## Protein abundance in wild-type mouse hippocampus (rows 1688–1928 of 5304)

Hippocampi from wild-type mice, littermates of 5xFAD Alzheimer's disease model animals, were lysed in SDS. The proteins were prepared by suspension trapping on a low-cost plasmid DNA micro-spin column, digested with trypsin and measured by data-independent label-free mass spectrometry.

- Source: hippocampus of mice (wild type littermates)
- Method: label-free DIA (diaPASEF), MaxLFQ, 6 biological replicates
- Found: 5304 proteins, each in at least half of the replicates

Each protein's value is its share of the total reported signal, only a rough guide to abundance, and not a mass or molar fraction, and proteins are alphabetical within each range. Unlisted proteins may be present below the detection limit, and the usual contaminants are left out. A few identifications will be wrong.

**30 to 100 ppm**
Abhd6 (Monoacylglycerol lipase ABHD6); Acads (Short-chain specific acyl-CoA dehydrogenase, mitochondrial); Acox1 (Peroxisomal acyl-coenzyme A oxidase 1); Acsf2 (Medium-chain acyl-CoA ligase ACSF2, mitochondrial); Actn2 (Alpha-actinin-2); Adcy1 (Adenylate cyclase type 1); Adgrb2 (Adhesion G protein-coupled receptor B2); Adgrl3 (Adhesion G protein-coupled receptor L3); Adss1 (Adenylosuccinate synthetase isozyme 1); Aip (AH receptor-interacting protein); Ak2 (Adenylate kinase 2, mitochondrial); Akap12 (A-kinase anchor protein 12); Akr1b10 (Aldo_ket_red domain-containing protein); Anxa3 (Annexin A3); Ap1s1 (AP-1 complex subunit sigma-1A); Aplp1 (Amyloid beta precursor like protein 1); Appl1 (DCC-interacting protein 13-alpha); Arf4 (ADP-ribosylation factor 4); Arhgap32 (Rho GTPase-activating protein 32); Arhgef9 (Rho guanine nucleotide exchange factor 9); Aspa (Aspartoacylase); Atg3 (Ubiquitin-like-conjugating enzyme ATG3); Atic (Bifunctional purine biosynthesis protein ATIC); Atox1 (Copper transport protein ATOX1).
Bag6 (Large proline-rich protein BAG6); Begain (Brain-enriched guanylate kinase-associated protein); Bola1 (BolA-like protein 1); Bri3bp (BRI3-binding protein); Brsk1 (Serine/threonine-protein kinase BRSK1); Brsk2 (Serine/threonine-protein kinase BRSK2); C1qa (Complement C1q subcomponent subunit A); C1qc (Complement C1q subcomponent subunit C); C2cd2l (Phospholipid transfer protein C2CD2L); Capza1 (F-actin-capping protein subunit alpha-1); Ccdc127 (Coiled-coil domain-containing protein 127); Celf1 (CUGBP Elav-like family member 1); Celf4 (CUGBP Elav-like family member 4); Chgb (Secretogranin-1); Chl1 (Neural cell adhesion molecule L1-like protein); Clip2 (CAP-Gly domain-containing linker protein 2); Clpb (Mitochondrial disaggregase); Cnr1 (Cannabinoid receptor 1); Cntfr (Ciliary neurotrophic factor receptor subunit alpha); Comt (Catechol O-methyltransferase); Cops5 (COP9 signalosome complex subunit 5); Creld1 (Protein disulfide isomerase Creld1); Crk (Adapter molecule crk); Crtac1 (Cartilage acidic protein 1).
Csnk1d (Casein kinase I isoform delta); Csnk2a2 (Casein kinase II subunit alpha'); Ctbp2 (C-terminal-binding protein 2); Cttnbp2 (Cortactin-binding protein 2); Cul3 (Cullin-3); Cyp46a1 (Cholesterol 24-hydroxylase); Daam1 (Disheveled-associated activator of morphogenesis 1); Dcc (Netrin receptor DCC); Dctn4 (Dynactin subunit 4); Dctn6 (Dynactin subunit 6); Ddb1 (DNA damage-binding protein 1); Ddx1 (ATP-dependent RNA helicase DDX1); Dguok (Deoxyguanosine kinase, mitochondrial); Dhrs4 (Dehydrogenase/reductase SDR family member 4); Dnpep (Aspartyl aminopeptidase); Dtd1 (D-aminoacyl-tRNA deacylase 1); Dync1i2 (Cytoplasmic dynein 1 intermediate chain 2); Dync1li2 (Cytoplasmic dynein 1 light intermediate chain 2); Eif2s1 (Eukaryotic translation initiation factor 2 subunit 1); Eif2s3x (Eukaryotic translation initiation factor 2 subunit 3, X-linked); Eif3a (Eukaryotic translation initiation factor 3 subunit A); Eif4g2 (Eukaryotic translation initiation factor 4 gamma 2); Eif4g3 (Eukaryotic translation initiation factor 4 gamma 3); Eipr1 (EARP and GARP complex-interacting protein 1).
Eloc (Elongin-C); Emc1 (ER membrane protein complex subunit 1); Enah (Protein enabled homolog); Enoph1 (Enolase-phosphatase E1); Ephx1 (Epoxide hydrolase 1); Eri3 (ERI1 exoribonuclease 3); Ewsr1 (RNA-binding protein EWS); Exoc1 (Exocyst complex component 1); Exoc6b (Exocyst complex component 6B); Faf2 (FAS-associated factor 2); Fah (Fumarylacetoacetase); Fam131b (Protein FAM131B); Fam171a2 (Protein FAM171A2); Fam177a1 (Protein FAM177A1); Fam210a (Protein FAM210A); Fbxl16 (F-box/LRR-repeat protein 16); Fkbp4 (Peptidyl-prolyl cis-trans isomerase FKBP4); Frrs1l (DOMON domain-containing protein FRRS1L); Gabarapl1 (Gamma-aminobutyric acid receptor-associated protein-like 1); Gabrb2 (Gamma-aminobutyric acid receptor subunit beta-2); Gabrb3 (Gamma-aminobutyric acid receptor subunit beta-3); Ggt7 (Glutathione hydrolase 7); Gpr37 (Prosaposin receptor GPR37); Gsn (Gelsolin).
Hcn2 (Potassium/sodium hyperpolarization-activated cyclic nucleotide-gated channel 2); Hdhd3 (Haloacid dehalogenase-like hydrolase domain-containing protein 3); Hdlbp (Vigilin); Hint3 (Adenosine 5'-monophosphoramidase HINT3); Hip1r (Huntingtin-interacting protein 1-related protein); Hnrnpab (Heterogeneous nuclear ribonucleoprotein A/B); Hp1bp3 (Heterochromatin protein 1-binding protein 3); Hsd17b11 (Estradiol 17-beta-dehydrogenase 11); Htt (Huntingtin); Iglon5 (IgLON family member 5); Ildr2 (Immunoglobulin-like domain-containing receptor 2); Inpp1 (Inositol polyphosphate 1-phosphatase); Inpp4a (Inositol polyphosphate-4-phosphatase type I A); Iqgap2 (Ras GTPase-activating-like protein IQGAP2); Itfg1 (T-cell immunomodulatory protein); Itgav (Integrin alpha-V); Itm2b (Integral membrane protein 2B); Itpa (Inosine triphosphate pyrophosphatase); Kars1 (Lysine--tRNA ligase); Kcnd2 (A-type voltage-gated potassium channel KCND2); Kcnj3 (G protein-activated inward rectifier potassium channel 1); Kcnq2 (Potassium voltage-gated channel subfamily KQT member 2); Kiaa1549 (UPF0606 protein KIAA1549); Kpna3 (Importin subunit alpha-4).
Kyat3 (Kynurenine--oxoglutarate transaminase 3); Letmd1 (LETM1 domain-containing protein 1); Lin7b (Protein lin-7 homolog B); Lrpap1 (Alpha-2-macroglobulin receptor-associated protein); Lyplal1 (Lysophospholipase-like protein 1); Macroh2a1 (Core histone macro-H2A.1); Mapk8ip3 (C-Jun-amino-terminal kinase-interacting protein 3); Mat2b (Methionine adenosyltransferase 2 subunit beta); Mblac2 (Acyl-coenzyme A thioesterase MBLAC2); Mcts1 (Malignant T-cell-amplified sequence 1); Mdp1 (Magnesium-dependent phosphatase 1); Mfsd6 (Major facilitator superfamily domain-containing protein 6); Mlf2 (Myeloid leukemia factor 2); Mmab (Corrinoid adenosyltransferase MMAB); Mpi (Mannose-6-phosphate isomerase); Msrb2 (Methionine-R-sulfoxide reductase B2, mitochondrial); Mul1 (Mitochondrial ubiquitin ligase activator of NFKB 1); Mycbp2 (E3 ubiquitin-protein ligase MYCBP2); Myo6 (Unconventional myosin-VI); Nadk2 (NAD kinase 2, mitochondrial); Nckipsd (NCK-interacting protein with SH3 domain); Ndufaf4 (NADH dehydrogenase [ubiquinone] 1 alpha subcomplex assembly factor 4); Nfs1 (Cysteine desulfurase); Ngef (Ephexin-1).
Nif3l1 (NIF3-like protein 1); Ntng2 (Netrin-G2); Nwd2 (NACHT and WD repeat domain-containing protein 2); Ocrl (Inositol polyphosphate 5-phosphatase OCRL); Osbpl8 (Oxysterol-binding protein-related protein 8); Pcyox1l (Prenylcysteine oxidase 1-like); Pex14 (Peroxisomal membrane protein PEX14); Pfdn6 (Prefoldin subunit 6); Pgp (Glycerol-3-phosphate phosphatase); Picalm (Phosphatidylinositol-binding clathrin assembly protein); Pik3r1 (Phosphatidylinositol 3-kinase regulatory subunit alpha); Pip4k2a (Phosphatidylinositol 5-phosphate 4-kinase type-2 alpha); Pitpnm2 (Membrane-associated phosphatidylinositol transfer protein 2); Plch2 (1-phosphatidylinositol 4,5-bisphosphate phosphodiesterase eta-2); Pmpca (Mitochondrial-processing peptidase subunit alpha); Prkag2 (5'-AMP-activated protein kinase subunit gamma-2); Prkar1b (cAMP-dependent protein kinase type I-beta regulatory subunit); Prr7 (Proline-rich protein 7); Prune2 (Protein prune homolog 2); Prxl2b (Prostamide/prostaglandin F synthase); Psmb3 (Proteasome subunit beta type-3); Psmd12 (26S proteasome non-ATPase regulatory subunit 12); Psmd13 (26S proteasome non-ATPase regulatory subunit 13); Psmd14 (26S proteasome non-ATPase regulatory subunit 14).
Psmd5 (26S proteasome non-ATPase regulatory subunit 5); Psmd7 (26S proteasome non-ATPase regulatory subunit 7); Ptges2 (Prostaglandin E synthase 2); Ptges3 (Prostaglandin E synthase 3); Ptp4a1 (Protein tyrosine phosphatase type IVA 1); Ptp4a2 (Protein tyrosine phosphatase type IVA 2); Ptpn11 (Tyrosine-protein phosphatase non-receptor type 11); Ptpre (Receptor-type tyrosine-protein phosphatase epsilon); Ptprf (Receptor-type tyrosine-protein phosphatase F); Ptprg (Receptor-type tyrosine-protein phosphatase gamma); Purb (Transcriptional regulator protein Pur-beta); Rab39b (Ras-related protein Rab-39B); Rab8a (Ras-related protein Rab-8A); Rabif (Guanine nucleotide exchange factor MSS4); Rcn2 (Reticulocalbin-2); Reep2 (Receptor expression-enhancing protein 2); Rnh1 (Ribonuclease inhibitor); Rpl36a (Large ribosomal subunit protein eL42); Rtn4ip1 (NAD(P)H oxidoreductase RTN4IP1, mitochondrial); RTRAF (RNA transcription, translation and transport factor protein); Ruvbl1 (RuvB-like 1); Scn3b (Sodium channel regulatory subunit beta-3); Sec31a (Protein transport protein Sec31A); Serpina1d (Alpha-1-antitrypsin 1-4).
Setd7 (Histone-lysine N-methyltransferase SETD7); Sez6l2 (Seizure 6-like protein 2); Sipa1l1 (Signal-induced proliferation-associated 1-like protein 1); Slc17a6 (Vesicular glutamate transporter 2); Slc25a10 (Mitochondrial dicarboxylate carrier); Slc25a51 (Mitochondrial nicotinamide adenine dinucleotide transporter SLC25A51); Slc27a4 (Long-chain fatty acid transport protein 4); Slc4a8 (Electroneutral sodium bicarbonate exchanger 1); Slc9a6 (Sodium/hydrogen exchanger 6); Smap2 (Stromal membrane-associated protein 2); Smdt1 (Essential MCU regulator, mitochondrial); Snx1 (Sorting nexin-1); Snx27 (Sorting nexin-27); Snx4 (Sorting nexin-4); Spcs2 (Signal peptidase complex subunit 2); Sptbn4 (Spectrin beta chain); Stk24 (Serine/threonine-protein kinase 24); Strn3 (Striatin-3); Stt3a (Dolichyl-diphosphooligosaccharide--protein glycosyltransferase subunit STT3A); Stx6 (Syntaxin-6); Sugt1 (Protein SGT1 homolog); Syt17 (Synaptotagmin-17); Syt2 (Synaptotagmin-2); Tenm2 (Teneurin-2).
Tex2 (Testis-expressed protein 2); Thsd7a (Thrombospondin type-1 domain-containing protein 7A); Timm23 (Mitochondrial import inner membrane translocase subunit Tim23); Timm8b (Mitochondrial import inner membrane translocase subunit Tim8 B); Tm9sf2 (Transmembrane 9 superfamily member 2); Tmed7 (GOLD domain-containing protein); Tmem70 (Transmembrane protein 70, mitochondrial); Tmem9b (Transmembrane protein 9B); Tomm34 (Mitochondrial import receptor subunit TOM34); Tpp2 (Tripeptidyl-peptidase 2); Tppp3 (Tubulin polymerization-promoting protein family member 3); Trappc14 (Trafficking protein particle complex subunit 14); Trim3 (Tripartite motif-containing protein 3); Tsfm (Elongation factor Ts, mitochondrial); Tubb6 (Tubulin beta-6 chain); Twf2 (Twinfilin-2); Txndc17 (Thioredoxin domain-containing protein 17); Ubxn6 (UBX domain-containing protein 6); Uchl3 (Ubiquitin carboxyl-terminal hydrolase isozyme L3); Vps45 (Vacuolar protein sorting-associated protein 45); Vti1b (Vesicle transport through interaction with t-SNAREs homolog 1B); Wasf3 (Actin-binding protein WASF3); Wdr13 (WD repeat-containing protein 13); Wdr48 (WD repeat-containing protein 48).
Wnk2 (Serine/threonine-protein kinase WNK2).